Title: TLE6 (Transducin-like enhancer protein 6) in Homo sapiens

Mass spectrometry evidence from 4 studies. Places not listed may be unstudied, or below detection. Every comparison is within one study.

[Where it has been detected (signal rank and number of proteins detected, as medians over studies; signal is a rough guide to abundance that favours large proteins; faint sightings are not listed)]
  2-cell embryo — #10 of 6100 (1 study)
  germinal vesicle oocytes — #11 of 6000 (1 study)
  blastocyst — #21 of 5800 (1 study)
  oocytes — #16 of 1900 (1 study)

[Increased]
  hypoxia vs normoxia, both at pH 7.4 [human SW1222 colorectal cancer cells]: 2.4-fold (n=3)

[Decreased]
  IFN-γ (24 h) vs no IFN-γ, both with PTP4A1 siRNA [human NCI-H1944 lung adenocarcinoma cells]: 1.4-fold (n=3)
  IFN-γ (48 h) vs no IFN-γ, both with PTP4A1 siRNA [human NCI-H1944 lung adenocarcinoma cells]: 1.4-fold (n=3)